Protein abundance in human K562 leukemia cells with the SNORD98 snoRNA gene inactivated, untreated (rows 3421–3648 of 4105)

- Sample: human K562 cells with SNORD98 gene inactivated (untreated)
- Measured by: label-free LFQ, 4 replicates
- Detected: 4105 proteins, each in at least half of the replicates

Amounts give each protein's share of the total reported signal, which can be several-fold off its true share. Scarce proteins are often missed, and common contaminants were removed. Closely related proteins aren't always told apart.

rank	gene name	accession	share (ppm)	found in
3421	NDUFA7	O95182	21	4/4
3422	SLC30A9	Q6PML9	21	3/4
3423	PEX6	Q13608	21	4/4
3424	ACSL1	P33121	21	4/4
3425	RAB22A	Q9UL26	21	2/4
3426	ABCC1	P33527	21	4/4
3427	MYO6	Q9UM54	21	2/4
3428	RFX1	P22670	21	4/4
3429	SUGP1	Q8IWZ8	21	4/4
3430	NUDT19	A8MXV4	21	4/4
3431	ATP6V1F	Q16864	21	4/4
3432	ZNF330	Q9Y3S2	21	3/4
3433	RAB3IL1	Q8TBN0	21	4/4
3434	BCKDHA	P12694	21	4/4
3435	TUBGCP3	Q96CW5	21	4/4
3436	TBC1D24	Q9ULP9	21	4/4
3437	PPP4R2	Q9NY27	21	4/4
3438	CDYL	Q9Y232	21	4/4
3439	CDC23	Q9UJX2	21	4/4
3440	TMEM30A	Q9NV96	21	4/4
3441	KRI1	Q8N9T8	21	4/4
3442	GNA11	P29992	21	4/4
3443	IMP3	Q9NV31	21	4/4
3444	KHDC4	Q7Z7F0	21	4/4
3445	CLTB	P09497	21	4/4
3446	VPS26B	Q4G0F5	21	2/4
3447	SRFBP1	Q8NEF9	21	3/4
3448	GPATCH4	Q5T3I0	21	4/4
3449	STING1	Q86WV6	21	4/4
3450	SLC7A1	P30825	21	2/4
3451	PHACTR4	Q8IZ21	20	4/4
3452	GLE1	Q53GS7	20	4/4
3453	TMX3	Q96JJ7	20	4/4
3454	COG1	Q8WTW3	20	4/4
3455	PTBP2	A0A6Q8PEZ3	20	4/4
3456	ZC3H7A	Q8IWR0	20	4/4
3457	FANCD2	Q9BXW9	20	4/4
3458	TOMM22	Q9NS69	20	4/4
3459	WDR73	Q6P4I2	20	4/4
3460	TFB2M	Q9H5Q4	20	4/4
3461	BRD2	P25440	20	4/4
3462	NOA1	Q8NC60	20	3/4
3463	NOSTRIN	Q8IVI9	20	4/4
3464	NACC1	Q96RE7	20	4/4
3465	CANT1	Q8WVQ1	20	2/4
3466	NEDD4L	Q96PU5	20	4/4
3467	HIRIP3	Q9BW71	20	3/4
3468	CYP20A1	Q6UW02	20	4/4
3469	FASTKD1	Q53R41	20	4/4
3470	HACL1	Q9UJ83	20	3/4
3471	MORC2	Q9Y6X9	20	4/4
3472	XPNPEP3	Q9NQH7	20	3/4
3473	TMEM245	Q9H330	20	4/4
3474	LIAS	O43766	20	3/4
3475	SCO1	O75880	20	3/4
3476	TTK	P33981	20	4/4
3477	SPG11	Q96JI7	20	3/4
3478	TMBIM6	P55061	20	4/4
3479	COG5	Q9UP83	20	4/4
3480	GALNT7	Q86SF2	20	4/4
3481	TAF7	Q15545	20	3/4
3482	CNOT6L/CNOT6	Q96LI5	20	4/4
3483	TSC22D2	O75157	20	4/4
3484	CLCN7	P51798	20	4/4
3485	FADS3	Q9Y5Q0	20	4/4
3486	ADO	Q96SZ5	20	4/4
3487	ITCH	Q96J02	20	4/4
3488	SP100	P23497	20	4/4
3489	ABHD11	Q8NFV4	20	3/4
3490	TP53RK	Q96S44	20	4/4
3491	BAIAP2L1	Q9UHR4	20	4/4
3492	RNGTT	O60942	20	4/4
3493	TFDP1	Q14186	20	4/4
3494	SPNS1	Q9H2V7	20	4/4
3495	ROCK1	Q13464	20	4/4
3496	EYA3	Q99504	20	4/4
3497	MRPL28	Q13084	20	4/4
3498	PHC2	Q8IXK0	20	4/4
3499	ABRAXAS2	Q15018	20	4/4
3500	ZNF687	Q8N1G0	20	4/4
3501	IFI35	P80217	20	4/4
3502	HSD17B8	Q92506	20	4/4
3503	NUCB1	Q02818	20	4/4
3504	CKAP2	Q8WWK9	20	4/4
3505	FMNL1	O95466	20	3/4
3506	SLC25A40	Q8TBP6	20	4/4
3507	MECP2	P51608	20	4/4
3508	SURF1	Q15526	20	4/4
3509	PARS2	Q7L3T8	20	4/4
3510	EHD2	Q9NZN4	19	4/4
3511	TRIP4	Q15650	19	4/4
3512	SMARCA2	P51531	19	4/4
3513	MAPRE3	Q9UPY8	19	4/4
3514	PDCL	Q13371	19	4/4
3515	PIK3R1	P27986	19	4/4
3516	UBL7	Q96S82	19	4/4
3517	NCK2	O43639	19	4/4
3518	MIOS	Q9NXC5	19	4/4
3519	MOCS2	O96007	19	3/4
3520	FNBP4	Q8N3X1	19	4/4
3521	MTFR1L	Q9H019	19	4/4
3522	RNF7	Q9UBF6	19	4/4
3523	DCAF1	Q9Y4B6	19	4/4
3524	NOM1	Q5C9Z4	19	4/4
3525	DENND4A	Q7Z401	19	4/4
3526	CDC42BPB	Q9Y5S2	19	3/4
3527	DERPC	P0CG12	19	3/4
3528	SP3	Q02447	19	4/4
3529	BABAM1	Q9NWV8	19	4/4
3530	PYM1	Q9BRP8	19	4/4
3531	ZNF800	Q2TB10	19	3/4
3532	FTO	Q9C0B1	19	4/4
3533	NEK7/NEK6	Q8TDX7	19	3/4
3534	TENT4B	Q8NDF8	19	3/4
3535	RMND5A	Q9H871	19	4/4
3536	ARMCX3	Q9UH62	19	4/4
3537	ARGLU1	Q9NWB6	19	2/4
3538	ADPGK	Q9BRR6	19	4/4
3539	INPP5B	P32019	19	4/4
3540	RRAGC/RRAGD	Q9HB90	19	4/4
3541	MAN2B1	O00754	19	3/4
3542	SETD1A	O15047	19	4/4
3543	USP16	Q9Y5T5	19	4/4
3544	CLIP1	P30622	19	4/4
3545	SS18	Q15532	19	4/4
3546	NDUFA5	Q16718	19	4/4
3547	CDCA8	Q53HL2	19	4/4
3548	TIMM17A	Q99595	19	2/4
3549	PAGE1	O75459	19	4/4
3550	UBN2	Q6ZU65	19	3/4
3551	NCOR1	O75376	19	4/4
3552	PPP4R3B	Q5MIZ7	19	4/4
3553	TIMMDC1	Q9NPL8	19	4/4
3554	RARS2	Q5T160	19	4/4
3555	CLN6	Q9NWW5	19	2/4
3556	CABIN1	Q9Y6J0	19	3/4
3557	TASOR	Q9UK61	19	4/4
3558	RMDN1	Q96DB5	19	4/4
3559	MED24	O75448	19	4/4
3560	CNPY3	Q9BT09	19	4/4
3561	SPAST	Q9UBP0	19	4/4
3562	CACTIN	Q8WUQ7	19	3/4
3563	TAF6	P49848	19	4/4
3564	SNX17	Q15036	19	4/4
3565	SPC24	Q8NBT2	19	4/4
3566	COG6	Q9Y2V7	19	4/4
3567	ZNF768	Q9H5H4	19	4/4
3568	MPC1	Q9Y5U8	19	3/4
3569	TGFB1	P01137	18	4/4
3570	MCU	Q8NE86	18	4/4
3571	C11orf98	E9PRG8	18	4/4
3572	HDAC3	O15379	18	4/4
3573	CORO1A	P31146	18	4/4
3574	MRPL18	Q9H0U6	18	3/4
3575	IQSEC1	Q6DN90	18	4/4
3576	RHOT1	Q8IXI2	18	4/4
3577	KIF5A	Q12840	18	4/4
3578	MARK3	P27448	18	4/4
3579	TWF1	Q12792	18	4/4
3580	ERGIC3	Q9Y282	18	4/4
3581	NUF2	Q9BZD4	18	3/4
3582	MSH3	P20585	18	4/4
3583	MYO1C	O00159	18	4/4
3584	ANKS1A	Q92625	18	4/4
3585	HAGH	Q16775	18	4/4
3586	ANKRD17	O75179	18	4/4
3587	ZFC3H1	O60293	18	4/4
3588	MRPL17	Q9NRX2	18	4/4
3589	PEA15	Q15121	18	3/4
3590	HAUS6	Q7Z4H7	18	4/4
3591	DHRS7	Q9Y394	18	4/4
3592	CBX8	Q9HC52	18	4/4
3593	NF1	P21359	18	4/4
3594	ABHD5	Q8WTS1	18	4/4
3595	PTDSS2	Q9BVG9	18	4/4
3596	ZFP36L2	P47974	18	4/4
3597	EP400	Q96L91	18	4/4
3598	CDK13	Q14004	18	4/4
3599	VPS39	Q96JC1	18	4/4
3600	RAD18	Q9NS91	18	4/4
3601	CTSH	P09668	18	2/4
3602	RUSF1	Q96GQ5	18	4/4
3603	MICAL2	O94851	18	3/4
3604	UQCRQ	O14949	18	4/4
3605	ILVBL	A1L0T0	18	4/4
3606	KLC4	Q9NSK0	18	4/4
3607	SHMT1	P34896	18	4/4
3608	KLC2	Q9H0B6	18	4/4
3609	SLC25A10	Q9UBX3	18	4/4
3610	ZC3H7B	Q9UGR2	18	4/4
3611	CDCA5	Q96FF9	18	4/4
3612	TRMT11	Q7Z4G4	17	4/4
3613	CDS2	O95674	17	4/4
3614	IGBP1	P78318	17	3/4
3615	DYRK1A/DYRK1B	Q13627	17	4/4
3616	DSN1	Q9H410	17	3/4
3617	RBM19	Q9Y4C8	17	4/4
3618	POLR3C	Q9BUI4	17	4/4
3619	WDFY1	Q8IWB7	17	4/4
3620	SGPL1	O95470	17	4/4
3621	ABCB8	Q9NUT2	17	4/4
3622	TJP2	Q9UDY2	17	4/4
3623	MAGI1	Q96QZ7	17	4/4
3624	NT5DC2	Q9H857	17	4/4
3625	CAPN7	Q9Y6W3	17	3/4
3626	JUP	P14923	17	4/4
3627	SLC43A3	Q8NBI5	17	2/4
3628	PRKCD	Q05655	17	3/4
3629	TRIM24	O15164	17	4/4
3630	MLST8	Q9BVC4	17	3/4
3631	PMVK	Q15126	17	4/4
3632	VPS50	Q96JG6	17	4/4
3633	MBLAC2	Q68D91	17	4/4
3634	NCOR2	Q9Y618	17	4/4
3635	KIN	O60870	17	4/4
3636	WDR11	Q9BZH6	17	4/4
3637	SLC18B1	Q6NT16	17	3/4
3638	MEN1	O00255	17	4/4
3639	FMR1	Q06787	17	4/4
3640	LCMT2	O60294	17	3/4
3641	COG4	Q9H9E3	17	4/4
3642	REL	Q04864	17	3/4
3643	CXXC1	Q9P0U4	17	3/4
3644	NFE2	Q16621	17	4/4
3645	AK4	P27144	17	4/4
3646	LETMD1	Q6P1Q0	17	4/4
3647	GTPBP3	Q969Y2	17	4/4
3648	MAZ	P56270	17	4/4